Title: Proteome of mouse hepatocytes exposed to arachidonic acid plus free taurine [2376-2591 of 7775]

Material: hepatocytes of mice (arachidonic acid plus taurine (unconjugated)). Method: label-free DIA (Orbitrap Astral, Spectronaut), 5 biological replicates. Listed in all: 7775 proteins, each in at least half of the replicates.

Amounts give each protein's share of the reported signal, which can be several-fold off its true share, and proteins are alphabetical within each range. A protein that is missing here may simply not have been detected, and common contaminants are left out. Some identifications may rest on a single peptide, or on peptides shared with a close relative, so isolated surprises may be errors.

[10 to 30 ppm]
* Aars2 Alanine--tRNA ligase, mitochondrial
* Abca8b ABC-type organic anion transporter ABCA8B
* Abcb1a ATP-dependent translocase ABCB1
* Abhd15 Protein ABHD15
* Ablim1 Actin-binding LIM protein 1
* Acp2 Lysosomal acid phosphatase
* Actl6a Actin-like protein 6A
* Actr1a Alpha-centractin
* Adck5 Uncharacterized aarF domain-containing protein kinase 5
* Adh4 All-trans-retinol dehydrogenase [NAD(+)] ADH4
* Adrm1 Proteasomal ubiquitin receptor ADRM1
* Ahnak AHNAK nucleoprotein
* Aifm2 Ferroptosis suppressor protein 1
* Aimp2 Aminoacyl tRNA synthase complex-interacting multifunctional protein 2
* Akr1b1 Aldo-keto reductase family 1 member B1
* Alas1 5-aminolevulinate synthase, non-specific, mitochondrial
* Alg8 Dolichyl pyrophosphate Glc1Man9GlcNAc2 alpha-1,3-glucosyltransferase
* Aprt Adenine phosphoribosyltransferase
* Atp2b1 Plasma membrane calcium-transporting ATPase 1
* Atp6v1d V-type proton ATPase subunit D
* Atp6v1g1 V-type proton ATPase subunit G 1
* Atp6v1h V-type proton ATPase subunit H
* Azgp1 Zinc-alpha-2-glycoprotein
* Bcas3 BCAS3 microtubule associated cell migration factor
* C8g Complement component C8 gamma chain
* Cask Peripheral plasma membrane protein CASK
* Cfb Complement factor B
* Cfh Complement factor H
* Chd4 Chromodomain-helicase-DNA-binding protein 4
* Chpt1 Cholinephosphotransferase 1
* Cldn14 Claudin-14
* Cmpk2 UMP-CMP kinase 2, mitochondrial
* Cnn3 Calponin-3
* Col1a2 Collagen alpha-2(I) chain
* Crls1 Cardiolipin synthase (CMP-forming)
* Cstf2t Cleavage stimulation factor subunit 2 tau variant
* Cyp2a22 Cytochrome P450
* Dctn2 Dynactin subunit 2
* Ddx42 ATP-dependent RNA helicase DDX42
* Dmac1 Distal membrane-arm assembly complex protein 1
* Dnajb12 DnaJ homolog subfamily B member 12
* Dnajc22 DnaJ homolog subfamily C member 22
* Dtnb Dystrobrevin beta
* Dtymk Thymidylate kinase
* Dync1li1 Cytoplasmic dynein 1 light intermediate chain 1
* Eea1 Early endosome antigen 1
* Ehd4 EH domain-containing protein 4
* Eif3m Eukaryotic translation initiation factor 3 subunit M
* Emc10 ER membrane protein complex subunit 10
* Eps15 Epidermal growth factor receptor substrate 15
* Eps15l1 Epidermal growth factor receptor substrate 15-like 1
* Ercc2 General transcription and DNA repair factor IIH helicase subunit XPD
* Fabp2 Fatty acid-binding protein, intestinal
* Fam234a Protein FAM234A
* Fam50a Protein FAM50A
* Farp2 FERM, ARHGEF and pleckstrin domain-containing protein 2
* Fars2 Phenylalanine--tRNA ligase, mitochondrial
* Fbxo6 F-box only protein 6
* Fetub Fetuin-B
* Fggy FGGY carbohydrate kinase domain-containing protein
* Fgl1 Fibrinogen-like protein 1
* Fkbp5 Peptidyl-prolyl cis-trans isomerase FKBP5
* Fubp3 Far upstream element (FUSE) binding protein 3
* Fxr1 RNA-binding protein FXR1
* Fxr2 RNA-binding protein FXR2
* Glg1 Golgi apparatus protein 1
* Glrx3 Glutaredoxin-3
* Gm58354 Solute carrier family 35 member A4
* Gmppb Mannose-1-phosphate guanylyltransferase catalytic subunit beta
* Gmps GMP synthase [glutamine-hydrolyzing]
* Gng5 Guanine nucleotide-binding protein G(I)/G(S)/G(O) subunit gamma-5
* Gnl3 Guanine nucleotide-binding protein-like 3
* Gns N-acetylglucosamine-6-sulfatase
* Gosr1 Golgi SNAP receptor complex member 1
* Gss Glutathione synthetase
* Gtf2i General transcription factor II-I
* Gtpbp4 GTP-binding protein 4
* Hccs Holocytochrome c-type synthase
* Heatr1 HEAT repeat-containing protein 1
* Hmgn2 Non-histone chromosomal protein HMG-17
* Hykk Hydroxylysine kinase
* Igha Immunoglobulin heavy constant alpha
* Ik Protein Red
* Ksr1 Kinase suppressor of Ras 1
* Lamtor5 Ragulator complex protein LAMTOR5
* Larp1 La-related protein 1
* Lgals1 Galectin-1
* Lpcat2 Lysophosphatidylcholine acyltransferase 2
* Lsr Lipolysis-stimulated lipoprotein receptor
* Lta4h Leukotriene A-4 hydrolase
* Maff Transcription factor MafF
* Mat2b Methionine adenosyltransferase 2 subunit beta
* Mcur1 Mitochondrial calcium uniporter regulator 1
* Mospd2 Motile sperm domain-containing protein 2
* Mrpl30 Large ribosomal subunit protein uL30m
* Mrpl32 Large ribosomal subunit protein bL32m
* Mrps18c Small ribosomal subunit protein bS18m
* Msrb2 Methionine-R-sulfoxide reductase B2, mitochondrial
* Mthfs 5-formyltetrahydrofolate cyclo-ligase
* Mtpap Poly(A) RNA polymerase, mitochondrial
* Mtres1 Mitochondrial transcription rescue factor 1
* Myh4 Myosin-4
* Ndrg1 Protein NDRG1
* Neu1 Sialidase-1
* Nif3l1 NIF3-like protein 1
* Nmi N-myc-interactor
* Nmnat1 Nicotinamide/nicotinic acid mononucleotide adenylyltransferase 1
* Nt5c 5'(3')-deoxyribonucleotidase, cytosolic type
* Nup133 Nuclear pore complex protein Nup133
* Nup153 Nuclear pore complex protein Nup153
* Nup35 Nucleoporin NUP35
* Nup62 Nuclear pore glycoprotein p62
* Opa3 Optic atrophy 3 protein homolog
* Orm1 Alpha-1-acid glycoprotein 1
* Os9 Protein OS-9
* Osbpl8 Oxysterol-binding protein-related protein 8
* Otub1 Ubiquitin thioesterase OTUB1
* Pacsin2 Protein kinase C and casein kinase substrate in neurons protein 2
* Parp1 Poly [ADP-ribose] polymerase 1
* Pcmtd1 Protein-L-isoaspartate O-methyltransferase domain-containing protein 1
* Pdxdc1 Pyridoxal-dependent decarboxylase domain-containing protein 1
* Pdxk Pyridoxal kinase
* Pef1 Peflin
* Pex10 Peroxisome biogenesis factor 10
* Pex12 Peroxisome assembly protein 12
* Pex5 Peroxisomal targeting signal 1 receptor
* Phf3 PHD finger protein 3
* Pisd Phosphatidylserine decarboxylase proenzyme, mitochondrial
* Pld3 5'-3' exonuclease PLD3
* Plin3 Perilipin-3
* Polg DNA polymerase subunit gamma-1
* Polr2c DNA-directed RNA polymerase II subunit RPB3
* Ppid Peptidyl-prolyl cis-trans isomerase D
* Ppl Periplakin
* Prkar1a cAMP-dependent protein kinase type I-alpha regulatory subunit
* Prpf31 U4/U6 small nuclear ribonucleoprotein Prp31
* Prpf38a Pre-mRNA-splicing factor 38A
* Psip1 PC4 and SFRS1-interacting protein
* Psmb8 Proteasome subunit beta type-8
* Ptgr2 Prostaglandin reductase 2
* Ptpn1 Tyrosine-protein phosphatase non-receptor type 1
* Pxn Paxillin
* Pyroxd2 Pyridine nucleotide-disulfide oxidoreductase domain-containing protein 2
* Rab17 Ras-related protein Rab-17
* Rab35 Ras-related protein Rab-35
* Rad23a UV excision repair protein RAD23 homolog A
* Rai14 Ankycorbin
* Ralgapa2 Ral GTPase-activating protein subunit alpha-2
* Reep3 Receptor expression-enhancing protein 3
* Retreg1 Reticulophagy regulator 1
* Rnaset2a/Rnaset2b Ribonuclease T2-A
* Rnpep Aminopeptidase B
* Rragc Ras-related GTP-binding protein C
* Rras2 Ras-related protein R-Ras2
* Rsu1 Ras suppressor protein 1
* Rusf1 RUS family member 1
* Saa3 Serum amyloid A-3 protein
* Scamp1 Secretory carrier-associated membrane protein 1
* Scfd2 Sec1 family domain-containing protein 2
* Scrn2 Secernin-2
* Sdhaf2 Succinate dehydrogenase assembly factor 2, mitochondrial
* Sec23ip SEC23-interacting protein
* Septin11 Septin-11
* Serpina1b Alpha-1-antitrypsin 1-2
* Serpinf2 Alpha-2-antiplasmin
* Serping1 Plasma protease C1 inhibitor
* Setd3 Actin-histidine N-methyltransferase
* Sf3a2 Splicing factor 3A subunit 2
* Sgpp1 Sphingosine-1-phosphate phosphatase 1
* Shpk Sedoheptulokinase
* Slc12a7 Solute carrier family 12 member 7
* Slc16a7 Monocarboxylate transporter 2
* Slc30a1 Proton-coupled zinc antiporter SLC30A1
* Slc38a2 Sodium-coupled neutral amino acid symporter 2
* Sltm SAFB-like transcription modulator
* Snrnp40 U5 small nuclear ribonucleoprotein 40 kDa protein
* Snw1 SNW domain-containing protein 1
* Srcap Snf2-related CREBBP activator protein
* Srp14 Signal recognition particle 14 kDa protein
* Srp9 Signal recognition particle 9 kDa protein
* St6gal1 Beta-galactoside alpha-2,6-sialyltransferase 1
* Stra6l Stimulated by retinoic acid gene 6 protein-like
* Strap Serine-threonine kinase receptor-associated protein
* Stx7 Syntaxin-7
* Stx8 Syntaxin-8
* Sub1 Activated RNA polymerase II transcriptional coactivator p15
* Sult1b1 Sulfotransferase 1B1
* Supt16h FACT complex subunit SPT16
* Tagln2 Transgelin-2
* Tango2 Transport and Golgi organization 2 homolog
* Tap2 Antigen peptide transporter 2
* Tbcel Tubulin-specific chaperone cofactor E-like protein
* Thoc1 THO complex subunit 1
* Thop1 Thimet oligopeptidase
* Timmdc1 Complex I assembly factor TIMMDC1, mitochondrial
* Tm9sf1 Transmembrane 9 superfamily member 1
* Tmem167a Protein kish-A
* Tmem177 Transmembrane protein 177
* Tmem186 Transmembrane protein 186
* Tnpo1 Transportin-1
* Top1mt DNA topoisomerase I, mitochondrial
* Tpmt Thiopurine S-methyltransferase
* Tpt1 Translationally-controlled tumor protein
* Ubqln1 Ubiquilin-1
* Ubtf Nucleolar transcription factor 1
* Umps Uridine 5'-monophosphate synthase
* Usp14 Ubiquitin carboxyl-terminal hydrolase 14
* Vars2 Valine--tRNA ligase, mitochondrial
* Wdr74 WD repeat-containing protein 74
* Xpo1 Exportin-1
* Xrcc6 X-ray repair cross-complementing protein 6
* Xrn2 5'-3' exoribonuclease 2
* Yes1 Tyrosine-protein kinase Yes
* Yipf5 Protein YIPF5
* Zc3h11a Zinc finger CCCH domain-containing protein 11A
* Zc3hav1 Zinc finger CCCH-type antiviral protein 1